**Homo sapiens NIPSNAP3B (Protein NipSnap homolog 3B)**

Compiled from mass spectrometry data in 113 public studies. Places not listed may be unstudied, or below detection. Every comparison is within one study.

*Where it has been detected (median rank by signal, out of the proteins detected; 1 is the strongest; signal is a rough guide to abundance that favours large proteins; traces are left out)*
• right atrial appendage  rank 210 of 3900 (1 study)
• soleus muscle  rank 310 of 4700 (2 studies, 310 to 320)
• left ventricle  rank 340 of 5000 (5 studies, 190 to 800)
• type 1 skeletal muscle fibers  rank 280 of 1900 (1 study)
• occipital artery  rank 430 of 4200 (1 study)
• left ventricle myocardium  rank 380 of 2700 (2 studies, 260 to 500)
• temporal artery  rank 500 of 4200 (1 study)
• type 2 skeletal muscle fibers  rank 340 of 1900 (1 study)
• myocardium  rank 480 of 2800 (1 study)
• thoracic aorta  rank 790 of 6800 (1 study)
• heart left ventricle  rank 570 of 3100 (5 studies, 410 to 1500)
• right ventricle myocardium  rank 550 of 2600 (1 study)
• right atrium  rank 950 of 5200 (2 studies, 900 to 990)
• interventricular septum  rank 990 of 5400 (1 study)
• left atrium  rank 990 of 5300 (1 study)
• heart  rank 870 of 3500 (4 studies, 430 to 1000)
• skeletal muscle  rank 710 of 2300 (14 studies, middle half 580 to 940)
• muscle-tendon tissue  rank 810 of 3000 (1 study)
• subcutaneous adipose tissue  rank 1000 of 3900 (3 studies, 960 to 2600)
• skeletal muscle fibers  rank 810 of 2300 (6 studies, 490 to 1100)
• stem cell-derived cardiomyocyte aggregates  rank 1200 of 4000 (1 study)
• iPSC-derived dopaminergic neurons  rank 1700 of 8800 (1 study)
• skull  rank 1100 of 3300 (1 study)
• cardiac organoids  rank 1400 of 5200 (2 studies, 1200 to 1600)
• left atrial appendage  rank 910 of 2200 (1 study)
• frontal cortex  rank 1300 of 4100 (3 studies, 1100 to 1500)
• entorhinal cortex  rank 1800 of 4800 (1 study)
• sensorimotor cortex  rank 1500 of 3200 (1 study)
• visceral adipose tissue  rank 1200 of 2000 (2 studies, 830 to 1500)
• leukemic stem/progenitor cells  rank 2400 of 7800 (1 study)
• amygdala  rank 1100 of 1700 (1 study)
• middle temporal gyrus  rank 1500 of 3200 (1 study)
• prefrontal cortex  rank 1900 of 5100 (2 studies, 730 to 3100)
• iPSC-derived cardiomyocytes  rank 2100 of 6000 (5 studies, 1200 to 4400)
• trigeminal ganglion  rank 1300 of 2300 (1 study)
• dentate gyrus  rank 2000 of 4900 (1 study)
• brainstem  rank 2000 of 4000 (1 study)
• cardiac microtissue  rank 1900 of 3300 (1 study)
• cerebral cortex  rank 2600 of 5500 (4 studies, 2400 to 2800)
• anterior lens capsule  rank 2700 of 5500 (1 study)
• hippocampus  rank 2500 of 4700 (2 studies, 2100 to 2900)
• mobilized peripheral blood CD34+ cells  rank 3400 of 8300 (1 study)
• articular chondrocytes  rank 3200 of 7200 (1 study)
• substantia nigra  rank 2800 of 5000 (2 studies, 2700 to 2900)
• skin tumor  rank 3300 of 6500 (1 study)
• temporal cortex  rank 3100 of 5300 (1 study)
• CA1 region of hippocampus  rank 3100 of 5300 (1 study)
• perirhinal cortex  rank 3100 of 4900 (1 study)
• brain  rank 3300 of 5100 (3 studies, 620 to 4000)
• white matter  rank 4100 of 6900 (1 study)
• induced neurons  rank 4200 of 6700 (2 studies, 3500 to 4900)
• HFFF-TERT fibroblasts (Homo sapiens with Vaccinia virus)  rank 4400 of 7200 (1 study)
• pancreatic islets  rank 4400 of 6900 (1 study)
• HFFF-TERT fibroblasts  rank 4500 of 7000 (1 study)
• hippocampal graft (Homo sapiens with Mus musculus)  rank 4900 of 7600 (1 study)
• OV231 cells  rank 4800 of 7200 (1 study)
• breast  rank 5000 of 7300 (1 study)

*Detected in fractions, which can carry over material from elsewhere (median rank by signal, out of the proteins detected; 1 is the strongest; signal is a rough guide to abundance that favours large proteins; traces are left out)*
• angular gyrus, sarkosyl-insoluble fraction  rank 1300 of 7500 (1 study)
• brain white matter, myelin  rank 1000 of 4600 (1 study)
• spinal cord, synaptoneurosomes  rank 1600 of 5500 (1 study)

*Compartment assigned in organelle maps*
• nucleus  NCI-H2009 cells
• mitochondrion  SGBS adipocytes

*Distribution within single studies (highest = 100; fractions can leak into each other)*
• Kasumi-10 cells 100, COG-LL-402h cells 60, LC4-1 cells 46, COG-LL-319h cells 43, down to A3 cells 5

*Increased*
• osteogenic induction for 14 days vs growth medium (day 0), mock control cells — human ASC/TERT1 adipose-derived mesenchymal stem cells carrying an empty vector — quantified only in mock day 14 (n=3)
• cortical organoids (IDMA medium) vs undifferentiated iPSCs — 10-week cortical organoids differentiated from human induced pluripotent stem cells vs human induced pluripotent stem cells (UCLiOO017-A-1 line) — quantified only in IDMA organoid (n=3)
• cortical organoids (BrainPhys medium) vs undifferentiated iPSCs — 10-week cortical organoids differentiated from human induced pluripotent stem cells vs human induced pluripotent stem cells (UCLiOO017-A-1 line) — quantified only in BrainPhys organoid (n=3)
• day 2 vs day 0 of neuronal differentiation — H9 human embryonic stem cells differentiating into induced neurons by NGN2 induction — 1.8x (n=2)
• day 4 vs day 0 of neuronal differentiation — H9 human embryonic stem cells differentiating into induced neurons by NGN2 induction — 4.8x (n=2)
• day 6 vs day 0 of neuronal differentiation — H9 human embryonic stem cells differentiating into induced neurons by NGN2 induction — 7.9x (n=2)
• day 8 vs day 0 of neuronal differentiation — H9 human embryonic stem cells differentiating into induced neurons by NGN2 induction — 15x (n=2); this study has 2 more such comparisons
• day 7 of neuronal induction vs undifferentiated iPSCs — human iPSC-derived cells carrying doxycycline-inducible NGN2, cultured feeder-free — 21x (n=3)
• day 14 of neuronal induction vs undifferentiated iPSCs — human iPSC-derived cells carrying doxycycline-inducible NGN2, cultured feeder-free — 23x (n=3)
• day 60 vs day 5 of maturation, wild type — human iPSC-derived cardiomyocytes — 19x (n=3)
• day 60 vs day 5 of maturation, cTnC D65A mutant — human iPSC-derived cardiomyocytes — 11x (n=3)
• day 3 of neuronal differentiation vs undifferentiated iPSCs — human KOLF2.1J iPSCs differentiated into neurons in culture — 5.5x (n=5)
• day 7 of neuronal differentiation vs undifferentiated iPSCs — human KOLF2.1J iPSCs differentiated into neurons in culture — 5.3x (n=5)
• day 10 of neuronal differentiation vs undifferentiated iPSCs — human KOLF2.1J iPSCs differentiated into neurons in culture — 4.4x (n=5)
• day 14 of neuronal differentiation vs undifferentiated iPSCs — human KOLF2.1J iPSCs differentiated into neurons in culture — 4.5x (n=5); this study has 2 more such comparisons
• 10 µM TBBPA vs DMSO (8 days) — in vitro differentiated human SGBS adipocytes — 2.6x (n=4)
• 10 µM TCBPA vs DMSO (8 days) — in vitro differentiated human SGBS adipocytes — 2.4x (n=4)
• differentiated vs undifferentiated, wild type — human SH-SY5Y neuroblastoma cells — 1.7x (n=3)
• differentiation for 10 days vs undifferentiated, wild type — human SH-SY5Y neuroblastoma cells — 2.6x (n=3)
• day 60 vs day 40 — intact dorsal forebrain-enriched telencephalic organoids grown from human H9 embryonic stem cells — 1.4x (n=3)
• MVA infection (12 h) vs mock-infected (12 h) — PMA-differentiated human THP-1 macrophages — 1.9x (n=2)
• MVA infection with cytosine arabinoside (12 h) vs mock-infected (12 h) — PMA-differentiated human THP-1 macrophages — 1.8x (n=2)
• reconditioning with whole blood vs decellularized — tissue-engineered human veins — 1.8x (n=15)

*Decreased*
• EBV infection (2 days) vs uninfected — primary B cells isolated from human peripheral blood and cultured — 1.8x (n=3)
• EBV infection (4 days) vs uninfected — primary B cells isolated from human peripheral blood and cultured — 2.5x (n=3)
• EBV infection (7 days) vs uninfected — primary B cells isolated from human peripheral blood and cultured — 2.6x (n=3)
• EBV infection (14 days) vs uninfected — primary B cells isolated from human peripheral blood and cultured — 2.7x (n=3)
• EBV infection (28 days) vs uninfected — primary B cells isolated from human peripheral blood and cultured — 3.2x (n=3)
• hESC-macrophage engraftment vs no macrophages, day 3 — engineered cardiac microtissues from human embryonic stem cell-derived cardiomyocytes and fibroblasts — 1.7x (n=7)
• MYLIP knockdown vs non-targeting control — lysosomes isolated by Lyso-IP from human K562 CRISPRi cells (total lysosomal extract) — 1.4x (n=3)
• JWJ-01-306 (5 days) vs DMSO — human pancreatic ductal adenocarcinoma cells — 1.6x (n=3)

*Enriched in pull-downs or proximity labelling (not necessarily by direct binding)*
• AFG3L2-His pull-down vs cells without His-tagged bait — anti-His pull-downs from human HEK293T Flp-In T-REx cells after DSP cross-linking and digitonin lysis — 3.2x (n=4)

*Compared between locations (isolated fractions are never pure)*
• density fraction 4 (endo-lysosomal-enriched EVs) vs fraction 1 (plasma membrane-enriched EVs) — extracellular vesicles isolated by density gradient from postmortem brain tissue of individuals with Alzheimer's disease — 2.3x lower (n=8)
• density fraction 7 (mitochondria-enriched EVs) vs fraction 4 (endo-lysosomal-enriched EVs) — extracellular vesicles isolated by density gradient from postmortem brain tissue of individuals with Alzheimer's disease — 3x higher (n=8)
• membrane/organelle fraction vs cytosol, resting cells — Homo sapiens CD4+ T cells — 2.1x higher (n=3)